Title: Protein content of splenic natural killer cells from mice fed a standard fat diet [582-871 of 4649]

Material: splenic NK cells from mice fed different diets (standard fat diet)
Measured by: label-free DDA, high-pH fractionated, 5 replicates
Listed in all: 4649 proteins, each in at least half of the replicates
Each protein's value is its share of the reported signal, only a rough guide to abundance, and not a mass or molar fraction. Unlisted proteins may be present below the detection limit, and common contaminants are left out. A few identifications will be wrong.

582. Rps13, Small ribosomal subunit protein uS15 [P62301] | 0.019%, found in 4 of 5
583. Rpa1, Replication protein A 70 kDa DNA-binding subunit [Q8VEE4] | 0.019%
584. Rab14, Ras-related protein Rab-14 [Q91V41] | 0.019%
585. Cdc37, Hsp90 co-chaperone Cdc37 [Q61081] | 0.019%
586. Pdhb, Pyruvate dehydrogenase E1 component subunit beta, mitochondrial [Q9D051] | 0.019%
587. Upf1, Regulator of nonsense transcripts 1 [Q9EPU0] | 0.019%
588. Mcm4, DNA replication licensing factor MCM4 [P49717] | 0.019%
589. Mcm3, DNA replication licensing factor MCM3 [P25206] | 0.019%
590. Blmh, Bleomycin hydrolase [Q8R016] | 0.019%
591. Rpl29, Large ribosomal subunit protein eL29 [P47915] | 0.019%
592. Nsf, Vesicle-fusing ATPase [P46460] | 0.019%
593. Ube2i, SUMO-conjugating enzyme UBC9 [P63280] | 0.019%
594. Sae1, SUMO-activating enzyme subunit 1 [Q9R1T2] | 0.019%
595. Eif4h, Eukaryotic translation initiation factor 4H [Q9WUK2] | 0.019%
596. Slc25a4, ADP/ATP translocase 1 [P48962] | 0.019%
597. Snrnp70, U1 small nuclear ribonucleoprotein 70 kDa [Q62376] | 0.018%
598. Rab6b, Ras-related protein Rab-6B [P61294] | 0.018%
599. Acadvl, Very long-chain specific acyl-CoA dehydrogenase, mitochondrial [P50544] | 0.018%
600. Nckap1l, Nck-associated protein 1-like [Q8K1X4] | 0.018%
601. Sp100, Nuclear autoantigen Sp-100 [O35892] | 0.018%
602. Wars1, Tryptophan--tRNA ligase, cytoplasmic [P32921] | 0.018%
603. Actg1, Actin, cytoplasmic 2 [P63260] | 0.018%
604. Anxa11, Annexin A11 [P97384] | 0.018%
605. Cpne1, Copine-1 [Q8C166] | 0.018%
606. Psme2, Proteasome activator complex subunit 2 [P97372] | 0.018%
607. Aldh9a1, 4-trimethylaminobutyraldehyde dehydrogenase [Q9JLJ2] | 0.018%
608. Pkp4, Plakophilin-4 [Q68FH0] | 0.018%
609. Eif3d, Eukaryotic translation initiation factor 3 subunit D [O70194] | 0.018%
610. Cad, Multifunctional protein CAD [B2RQC6] | 0.018%
611. Hsph1, Heat shock protein 105 kDa [Q61699] | 0.018%
612. Cox4i1, Cytochrome c oxidase subunit 4 isoform 1, mitochondrial [P19783] | 0.018%
613. Dock11, Dedicator of cytokinesis protein 11 [A2AF47] | 0.018%
614. Thumpd1, THUMP domain-containing protein 1 [Q99J36] | 0.018%
615. Snrpa, U1 small nuclear ribonucleoprotein A [Q62189] | 0.018%
616. Casp8, Caspase-8 [O89110] | 0.018%
617. Xpo1, Exportin-1 [Q6P5F9] | 0.018%
618. Rpl34, Large ribosomal subunit protein eL34 [Q9D1R9] | 0.017%
619. Rab5c, Ras-related protein Rab-5C [P35278] | 0.017%
620. Pds5b, Sister chromatid cohesion protein PDS5 homolog B [Q4VA53] | 0.017%
621. Tpt1, Translationally-controlled tumor protein [P63028] | 0.017%
622. Tmed9, Transmembrane emp24 domain-containing protein 9 [Q99KF1] | 0.017%
623. Mcm2, DNA replication licensing factor MCM2 [P97310] | 0.017%
624. Parp1, Poly [ADP-ribose] polymerase 1 [P11103] | 0.017%
625. Prex1, Phosphatidylinositol 3,4,5-trisphosphate-dependent Rac exchanger 1 protein [Q69ZK0] | 0.017%
626. Arf1/Arf3/Arf2, ADP-ribosylation factor 1 [P84078] | 0.017%
627. Itgb1, Integrin beta-1 [P09055] | 0.017%
628. Ide, Insulin-degrading enzyme [Q9JHR7] | 0.017%
629. Kif5b, Kinesin-1 heavy chain [Q61768] | 0.017%
630. Smchd1, Structural maintenance of chromosomes flexible hinge domain-containing protein 1 [Q6P5D8] | 0.017%
631. Rps27, Small ribosomal subunit protein eS27 [Q6ZWU9] | 0.017%
632. Syk, Tyrosine-protein kinase SYK [P48025] | 0.017%
633. Gem, GTP-binding protein GEM [P55041] | 0.017%
634. Esyt2, Extended synaptotagmin-2 [Q3TZZ7] | 0.017%
635. Nucks1, Nuclear ubiquitous casein and cyclin-dependent kinase substrate 1 [Q80XU3] | 0.017%
636. Sf3a3, Splicing factor 3A subunit 3 [Q9D554] | 0.017%
637. Mcm7, DNA replication licensing factor MCM7 [Q61881] | 0.017%
638. Pygb, Glycogen phosphorylase, brain form [Q8CI94] | 0.017%
639. Plaa, Phospholipase A-2-activating protein [P27612] | 0.017%
640. Uso1, General vesicular transport factor p115 [Q9Z1Z0] | 0.017%
641. Gimap8, GTPase IMAP family member 8 [Q75N62] | 0.017%
642. Ftl1, Ferritin light chain 1 [P29391] | 0.017%, found in 4 of 5
643. H2bc7/H2bc1, Histone H2B type 1-F/J/L [P10853] | 0.017%
644. Gmps, GMP synthase [glutamine-hydrolyzing] [Q3THK7] | 0.017%
645. Glod4, Glyoxalase domain-containing protein 4 [Q9CPV4] | 0.017%
646. Rps5, Small ribosomal subunit protein uS7 [P97461] | 0.017%
647. Akr1b8, Aldose reductase-related protein 2 [P45377] | 0.017%, found in 4 of 5
648. Btf3, Transcription factor BTF3 [Q64152] | 0.017%
649. Arsb, Arylsulfatase B [P50429] | 0.016%
650. Polr2a, DNA-directed RNA polymerase II subunit RPB1 [P08775] | 0.016%
651. Crip1, Cysteine-rich protein 1 [P63254] | 0.016%
652. Satb1, DNA-binding protein SATB1 [Q60611] | 0.016%
653. Iars1, Isoleucine--tRNA ligase, cytoplasmic [Q8BU30] | 0.016%
654. Eif5, Eukaryotic translation initiation factor 5 [P59325] | 0.016%
655. Usp7, Ubiquitin carboxyl-terminal hydrolase 7 [Q6A4J8] | 0.016%
656. Elmo2, Engulfment and cell motility protein 2 [Q8BHL5] | 0.016%
657. Aars1, Alanine--tRNA ligase, cytoplasmic [Q8BGQ7] | 0.016%
658. Dock10, Dedicator of cytokinesis protein 10 [Q8BZN6] | 0.016%
659. Slc25a24, Mitochondrial adenyl nucleotide antiporter SLC25A24 [Q8BMD8] | 0.016%
660. Mndal, Myeloid cell nuclear differentiation antigen-like protein [D0QMC3] | 0.016%
661. Ago2, Protein argonaute-2 [Q8CJG0] | 0.016%
662. Hmga1, High mobility group protein HMG-I/HMG-Y [P17095] | 0.016%
663. Psmc3, 26S proteasome regulatory subunit 6A [O88685] | 0.016%
664. Fyb1, FYN-binding protein 1 [O35601] | 0.016%
665. Erp44, Endoplasmic reticulum resident protein 44 [Q9D1Q6] | 0.016%
666. Eif3h, Eukaryotic translation initiation factor 3 subunit H [Q91WK2] | 0.016%
667. Magoh/Magohb, Protein mago nashi homolog [P61327] | 0.016%
668. Prep, Prolyl endopeptidase [Q9QUR6] | 0.016%
669. Paics, Bifunctional phosphoribosylaminoimidazole carboxylase/phosphoribosylaminoimidazole succinocarboxamide synthetase [Q9DCL9] | 0.016%
670. Eci1, Enoyl-CoA delta isomerase 1, mitochondrial [P42125] | 0.016%
671. Atp2a2, Sarcoplasmic/endoplasmic reticulum calcium ATPase 2 [O55143] | 0.016%
672. Pdlim1, PDZ and LIM domain protein 1 [O70400] | 0.016%
673. Cybc1, Cytochrome b-245 chaperone 1 [Q3TYS2] | 0.016%
674. Was, Actin nucleation-promoting factor WAS [P70315] | 0.016%
675. Cmas, N-acylneuraminate cytidylyltransferase [Q99KK2] | 0.016%
676. Ssr1, Translocon-associated protein subunit alpha [Q9CY50] | 0.016%
677. Smarca4, SWI/SNF-related matrix-associated actin-dependent regulator of chromatin subfamily A member 4 [Q3TKT4] | 0.016%
678. Ugp2, UTP--glucose-1-phosphate uridylyltransferase [Q91ZJ5] | 0.016%
679. Ilf2, Interleukin enhancer-binding factor 2 [Q9CXY6] | 0.016%
680. Nasp, Nuclear autoantigenic sperm protein [Q99MD9] | 0.016%
681. Smarcc2, SWI/SNF complex subunit SMARCC2 [Q6PDG5] | 0.016%
682. Snw1, SNW domain-containing protein 1 [Q9CSN1] | 0.016%
683. Csrp1, Cysteine and glycine-rich protein 1 [P97315] | 0.016%
684. Abcf1, ATP-binding cassette sub-family F member 1 [Q6P542] | 0.016%
685. Mapk1, Mitogen-activated protein kinase 1 [P63085] | 0.016%
686. Aldh18a1, Delta-1-pyrroline-5-carboxylate synthase [Q9Z110] | 0.016%
687. Arhgef6, Rho guanine nucleotide exchange factor 6 [Q8K4I3] | 0.015%
688. Eif3j1/Eif3j2, Eukaryotic translation initiation factor 3 subunit J-A [Q3UGC7] | 0.015%
689. Snrpa1, U2 small nuclear ribonucleoprotein A' [P57784] | 0.015%
690. Bub3, Mitotic checkpoint protein BUB3 [Q9WVA3] | 0.015%
691. Ubtf, Nucleolar transcription factor 1 [P25976] | 0.015%
692. Dnajb11, DnaJ homolog subfamily B member 11 [Q99KV1] | 0.015%
693. Eif3g, Eukaryotic translation initiation factor 3 subunit G [Q9Z1D1] | 0.015%
694. Gspt1/Gspt2, Eukaryotic peptide chain release factor GTP-binding subunit ERF3A [Q8R050] | 0.015%
695. Idh3a, Isocitrate dehydrogenase [NAD] subunit alpha, mitochondrial [Q9D6R2] | 0.015%
696. S100a10, Protein S100-A10 [P08207] | 0.015%, found in 4 of 5
697. Rsl1d1, Ribosomal L1 domain-containing protein 1 [Q8BVY0] | 0.015%
698. Hsd11b1, 11-beta-hydroxysteroid dehydrogenase 1 [P50172] | 0.015%
699. Prpf40a, Pre-mRNA-processing factor 40 homolog A [Q9R1C7] | 0.015%
700. Abce1, ATP-binding cassette sub-family E member 1 [P61222] | 0.015%
701. Bclaf1, Bcl-2-associated transcription factor 1 [Q8K019] | 0.015%
702. Psmd12, 26S proteasome non-ATPase regulatory subunit 12 [Q9D8W5] | 0.015%
703. Got1, Aspartate aminotransferase, cytoplasmic [P05201] | 0.015%
704. Rbm39, RNA-binding protein 39 [Q8VH51] | 0.015%
705. Atp5pb, ATP synthase peripheral stalk subunit b, mitochondrial [Q9CQQ7] | 0.015%
706. Strap, Serine-threonine kinase receptor-associated protein [Q9Z1Z2] | 0.015%
707. Tra2b, Transformer-2 protein homolog beta [P62996] | 0.015%
708. Gars1, Glycine--tRNA ligase [Q9CZD3] | 0.015%
709. Pnn, Pinin [O35691] | 0.015%
710. Kpna3, Importin subunit alpha-4 [O35344] | 0.015%
711. Actr1a, Alpha-centractin [P61164] | 0.015%
712. Rab2a, Ras-related protein Rab-2A [P53994] | 0.015%
713. Ikzf3, Zinc finger protein Aiolos [O08900] | 0.015%
714. Rbm14, RNA-binding protein 14 [Q8C2Q3] | 0.015%
715. Dctn1, Dynactin subunit 1 [O08788] | 0.014%
716. Psmc6, 26S proteasome regulatory subunit 10B [P62334] | 0.014%
717. Rac1, Ras-related C3 botulinum toxin substrate 1 [P63001] | 0.014%, found in 4 of 5
718. Hint1, Adenosine 5'-monophosphoramidase HINT1 [P70349] | 0.014%
719. Psmd13, 26S proteasome non-ATPase regulatory subunit 13 [Q9WVJ2] | 0.014%
720. Psma2, Proteasome subunit alpha type-2 [P49722] | 0.014%
721. Dnaja2, DnaJ homolog subfamily A member 2 [Q9QYJ0] | 0.014%
722. Crocc, Rootletin [Q8CJ40] | 0.014%
723. Hars1, Histidine--tRNA ligase, cytoplasmic [Q61035] | 0.014%
724. Ppp2ca, Serine/threonine-protein phosphatase 2A catalytic subunit alpha isoform [P63330] | 0.014%
725. Nap1l4, Nucleosome assembly protein 1-like 4 [Q78ZA7] | 0.014%
726. Ccar1, Cell division cycle and apoptosis regulator protein 1 [Q8CH18] | 0.014%
727. Rps28, Small ribosomal subunit protein eS28 [P62858] | 0.014%
728. Tubb2a/Tubb2b, Tubulin beta-2A chain [Q7TMM9] | 0.014%
729. Rdx, Radixin [P26043] | 0.014%
730. Serpinb6, Serpin B6 [Q60854] | 0.014%
731. Pik3r1, Phosphatidylinositol 3-kinase regulatory subunit alpha [P26450] | 0.014%
732. Plcg2, 1-phosphatidylinositol 4,5-bisphosphate phosphodiesterase gamma-2 [Q8CIH5] | 0.014%
733. Ptms, Parathymosin [Q9D0J8] | 0.014%
734. Eif1ax/Eif1a, Eukaryotic translation initiation factor 1A, X-chromosomal [Q8BMJ3] | 0.014%
735. Snx1, Sorting nexin-1 [Q9WV80] | 0.014%
736. Atp2b4, Plasma membrane calcium-transporting ATPase 4 [Q6Q477] | 0.014%
737. Sec31a, Protein transport protein Sec31A [Q3UPL0] | 0.014%
738. Capg, Macrophage-capping protein [P24452] | 0.014%
739. Cpsf6, Cleavage and polyadenylation specificity factor subunit 6 [Q6NVF9] | 0.014%
740. H2ax, Histone H2AX [P27661] | 0.014%
741. Vcl, Vinculin [Q64727] | 0.014%
742. Mtpn, Myotrophin [P62774] | 0.014%
743. Gfpt1, Glutamine--fructose-6-phosphate aminotransferase [isomerizing] 1 [P47856] | 0.014%
744. Nup93, Nuclear pore complex protein Nup93 [Q8BJ71] | 0.014%
745. Adss2, Adenylosuccinate synthetase isozyme 2 [P46664] | 0.014%
746. Pura, Transcriptional activator protein Pur-alpha [P42669] | 0.014%
747. Nfkb1, Nuclear factor NF-kappa-B p105 subunit [P25799] | 0.014%
748. Rock1, Rho-associated protein kinase 1 [P70335] | 0.014%
749. Itga2, Integrin alpha-2 [Q62469] | 0.014%
750. Tap2, Antigen peptide transporter 2 [P36371] | 0.014%
751. Tmsb4x, Thymosin beta-4 [P20065] | 0.014%
752. Ilf3, Interleukin enhancer-binding factor 3 [Q9Z1X4] | 0.014%
753. Arhgap1, Rho GTPase-activating protein 1 [Q5FWK3] | 0.014%
754. Gart, Trifunctional purine biosynthetic protein adenosine-3 [Q64737] | 0.014%
755. Myh14, Myosin-14 [Q6URW6] | 0.014%
756. Septin2, Septin-2 [P42208] | 0.013%
757. Usp5, Ubiquitin carboxyl-terminal hydrolase 5 [P56399] | 0.013%
758. Chordc1, Cysteine and histidine-rich domain-containing protein 1 [Q9D1P4] | 0.013%
759. Map2k1, Dual specificity mitogen-activated protein kinase kinase 1 [P31938] | 0.013%
760. Dnajc9, DnaJ homolog subfamily C member 9 [Q91WN1] | 0.013%
761. Rpl37a, Large ribosomal subunit protein eL43 [P61514] | 0.013%
762. Grb2, Growth factor receptor-bound protein 2 [Q60631] | 0.013%
763. Glrx3, Glutaredoxin-3 [Q9CQM9] | 0.013%
764. Psmb3, Proteasome subunit beta type-3 [Q9R1P1] | 0.013%
765. Ap1m1, AP-1 complex subunit mu-1 [P35585] | 0.013%
766. Pacsin2, Protein kinase C and casein kinase substrate in neurons protein 2 [Q9WVE8] | 0.013%
767. Prpf6, Pre-mRNA-processing factor 6 [Q91YR7] | 0.013%
768. Sacm1l, Phosphatidylinositol-3-phosphatase SAC1 [Q9EP69] | 0.013%
769. Ptges3, Prostaglandin E synthase 3 [Q9R0Q7] | 0.013%, found in 4 of 5
770. Acads, Short-chain specific acyl-CoA dehydrogenase, mitochondrial [Q07417] | 0.013%
771. Lcp2, Lymphocyte cytosolic protein 2 [Q60787] | 0.013%
772. Nmi, N-myc-interactor [O35309] | 0.013%
773. Acot9/Acot10, Acyl-coenzyme A thioesterase 9, mitochondrial [Q9R0X4] | 0.013%
774. Purb, Transcriptional regulator protein Pur-beta [O35295] | 0.013%
775. Tmem43, Transmembrane protein 43 [Q9DBS1] | 0.013%
776. Coro2a, Coronin-2A [Q8C0P5] | 0.013%
777. Snx2, Sorting nexin-2 [Q9CWK8] | 0.013%
778. Eif1, Eukaryotic translation initiation factor 1 [P48024] | 0.013%
779. Sfxn3, Sideroflexin-3 [Q91V61] | 0.013%
780. Csde1, Cold shock domain-containing protein E1 [Q91W50] | 0.013%
781. Pds5a, Sister chromatid cohesion protein PDS5 homolog A [Q6A026] | 0.013%
782. Dlat, Dihydrolipoyllysine-residue acetyltransferase component of pyruvate dehydrogenase complex, mitochondrial [Q8BMF4] | 0.013%
783. Prrc2c, Protein PRRC2C [Q3TLH4] | 0.013%
784. Apeh, Acylamino-acid-releasing enzyme [Q8R146] | 0.013%
785. Srsf5, Serine/arginine-rich splicing factor 5 [O35326] | 0.013%
786. Rps21, Small ribosomal subunit protein eS21 [Q9CQR2] | 0.013%
787. Rin3, Ras and Rab interactor 3 [P59729] | 0.013%
788. Cd44, CD44 antigen [P15379] | 0.013%, found in 4 of 5
789. Spcs2, Signal peptidase complex subunit 2 [Q9CYN2] | 0.013%
790. Eif5b, Eukaryotic translation initiation factor 5B [Q05D44] | 0.013%
791. Dnaja1, DnaJ homolog subfamily A member 1 [P63037] | 0.013%
792. Psmd4, 26S proteasome non-ATPase regulatory subunit 4 [O35226] | 0.013%
793. Eea1, Early endosome antigen 1 [Q8BL66] | 0.013%
794. Lars1, Leucine--tRNA ligase, cytoplasmic [Q8BMJ2] | 0.013%
795. Tmx3, Protein disulfide-isomerase TMX3 [Q8BXZ1] | 0.013%
796. Snrpd2, Small nuclear ribonucleoprotein Sm D2 [P62317] | 0.012%
797. Blvra, Biliverdin reductase A [Q9CY64] | 0.012%
798. Eif4g2, Eukaryotic translation initiation factor 4 gamma 2 [Q62448] | 0.012%
799. Pcbp2, Poly(rC)-binding protein 2 [Q61990] | 0.012%
800. Prkcb, Protein kinase C beta type [P68404] | 0.012%
801. Nudc, Nuclear migration protein nudC [O35685] | 0.012%
802. Ddost, Dolichyl-diphosphooligosaccharide--protein glycosyltransferase 48 kDa subunit [O54734] | 0.012%
803. Pfas, Phosphoribosylformylglycinamidine synthase [Q5SUR0] | 0.012%
804. Rab1b, Ras-related protein Rab-1B [Q9D1G1] | 0.012%
805. Dctn2, Dynactin subunit 2 [Q99KJ8] | 0.012%
806. Sumo1, Small ubiquitin-related modifier 1 [P63166] | 0.012%
807. Celf2, CUGBP Elav-like family member 2 [Q9Z0H4] | 0.012%
808. Cyb5r3, NADH-cytochrome b5 reductase 3 [Q9DCN2] | 0.012%
809. Nolc1, Nucleolar and coiled-body phosphoprotein 1 [E9Q5C9] | 0.012%
810. Myo1e, Unconventional myosin-Ie [E9Q634] | 0.012%
811. Stk24, Serine/threonine-protein kinase 24 [Q99KH8] | 0.012%
812. Por, NADPH--cytochrome P450 reductase [P37040] | 0.012%
813. Rad23a, UV excision repair protein RAD23 homolog A [P54726] | 0.012%
814. Stat4, Signal transducer and activator of transcription 4 [P42228] | 0.012%
815. Apmap, Adipocyte plasma membrane-associated protein [Q9D7N9] | 0.012%
816. Dync1li1, Cytoplasmic dynein 1 light intermediate chain 1 [Q8R1Q8] | 0.012%
817. Ppp6c, Serine/threonine-protein phosphatase 6 catalytic subunit [Q9CQR6] | 0.012%
818. Gatad2a, Transcriptional repressor p66 alpha [Q8CHY6] | 0.012%
819. Ranbp1, Ran-specific GTPase-activating protein [P34022] | 0.012%
820. Rbm25, RNA-binding protein 25 [B2RY56] | 0.012%
821. Son, Protein SON [Q9QX47] | 0.012%
822. Gmfg, Glia maturation factor gamma [Q9ERL7] | 0.012%, found in 4 of 5
823. Hnrnpdl, Heterogeneous nuclear ribonucleoprotein D-like [Q9Z130] | 0.012%
824. Gdi1, Rab GDP dissociation inhibitor alpha [P50396] | 0.012%
825. Dnmt1, DNA (cytosine-5)-methyltransferase 1 [P13864] | 0.012%
826. Smu1, WD40 repeat-containing protein SMU1 [Q3UKJ7] | 0.012%
827. Srrm1, Serine/arginine repetitive matrix protein 1 [Q52KI8] | 0.012%
828. Sart3, Spliceosome associated factor 3, U4/U6 recycling protein [Q9JLI8] | 0.012%
829. Runx3, Runt-related transcription factor 3 [Q64131] | 0.012%
830. Hpcal1, Hippocalcin-like protein 1 [P62748] | 0.012%
831. Casp1, Caspase-1 [P29452] | 0.012%
832. G6pdx, Glucose-6-phosphate 1-dehydrogenase X [Q00612] | 0.012%
833. Mars1, Methionine--tRNA ligase, cytoplasmic [Q68FL6] | 0.012%
834. Rpl32, Large ribosomal subunit protein eL32 [P62911] | 0.012%
835. Arhgef2, Rho guanine nucleotide exchange factor 2 [Q60875] | 0.011%
836. Pabpn1, Polyadenylate-binding protein 2 [Q8CCS6] | 0.011%
837. Anp32b, Acidic leucine-rich nuclear phosphoprotein 32 family member B [Q9EST5] | 0.011%
838. Wipf1, WAS/WASL-interacting protein family member 1 [Q8K1I7] | 0.011%
839. Rps6ka3, Ribosomal protein S6 kinase alpha-3 [P18654] | 0.011%
840. Rps10, Small ribosomal subunit protein eS10 [P63325] | 0.011%
841. Rab21, Ras-related protein Rab-21 [P35282] | 0.011%
842. Ap2m1, AP-2 complex subunit mu [P84091] | 0.011%
843. Polr2b, DNA-directed RNA polymerase II subunit RPB2 [Q8CFI7] | 0.011%
844. Arglu1, Arginine and glutamate-rich protein 1 [Q3UL36] | 0.011%
845. Tcea1, Transcription elongation factor A protein 1 [P10711] | 0.011%
846. Aak1, AP2-associated protein kinase 1 [Q3UHJ0] | 0.011%
847. Vapa, Vesicle-associated membrane protein-associated protein A [Q9WV55] | 0.011%
848. Pmm2, Phosphomannomutase 2 [Q9Z2M7] | 0.011%
849. Mvp, Major vault protein [Q9EQK5] | 0.011%
850. Tgfb1, Transforming growth factor beta-1 proprotein [P04202] | 0.011%
851. Rigi, Antiviral innate immune response receptor RIG-I [Q6Q899] | 0.011%
852. Rbbp7, Histone-binding protein RBBP7 [Q60973] | 0.011%
853. Tnks1bp1, 182 kDa tankyrase-1-binding protein [P58871] | 0.011%
854. Ddx42, ATP-dependent RNA helicase DDX42 [Q810A7] | 0.011%
855. Ipo5, Importin-5 [Q8BKC5] | 0.011%
856. Slk, STE20-like serine/threonine-protein kinase [O54988] | 0.011%
857. Hexb, Beta-hexosaminidase subunit beta [P20060] | 0.011%
858. Rnmt, mRNA cap guanine-N(7) methyltransferase [Q9D0L8] | 0.011%
859. Pdha1, Pyruvate dehydrogenase E1 component subunit alpha, somatic form, mitochondrial [P35486] | 0.011%
860. As3mt, Arsenite methyltransferase [Q91WU5] | 0.011%
861. Xrn2, 5'-3' exoribonuclease 2 [Q9DBR1] | 0.011%
862. Pdlim5, PDZ and LIM domain protein 5 [Q8CI51] | 0.011%
863. Spn, Leukosialin [P15702] | 0.011%
864. H2-Q7/H2-Q9, H-2 class I histocompatibility antigen, Q7 alpha chain [P14429] | 0.011%
865. Tmem33, Transmembrane protein 33 [Q9CR67] | 0.011%, found in 4 of 5
866. Strn, Striatin [O55106] | 0.011%
867. Cd48, CD48 antigen [P18181] | 0.011%
868. Banf1, Barrier-to-autointegration factor [O54962] | 0.011%
869. Dync1i2, Cytoplasmic dynein 1 intermediate chain 2 [O88487] | 0.011%
870. Lck, Proto-oncogene tyrosine-protein kinase LCK [P06240] | 0.011%
871. Picalm, Phosphatidylinositol-binding clathrin assembly protein [Q7M6Y3] | 0.011%